**ABC transporter ATP-binding protein (PA3009), Pseudomonas aeruginosa**

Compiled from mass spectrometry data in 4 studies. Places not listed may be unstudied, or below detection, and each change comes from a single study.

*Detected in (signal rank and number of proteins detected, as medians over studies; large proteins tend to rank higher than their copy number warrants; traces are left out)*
  cultured cells — #1700 of 2800 (3 studies, 1100 to 1900)

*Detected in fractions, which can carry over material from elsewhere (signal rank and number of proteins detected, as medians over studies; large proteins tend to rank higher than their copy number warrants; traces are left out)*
  cultured cells, soluble fraction — #620 of 2200 (1 study)

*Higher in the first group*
  oxaborole-resistant mutant 10 vs wild type, in Pseudomonas aeruginosa cultured in LB medium to early stationary phase: 2.1x (n=4)
  oxaborole-resistant mutant 11 vs wild type, in Pseudomonas aeruginosa cultured in LB medium to early stationary phase: 2x (n=4)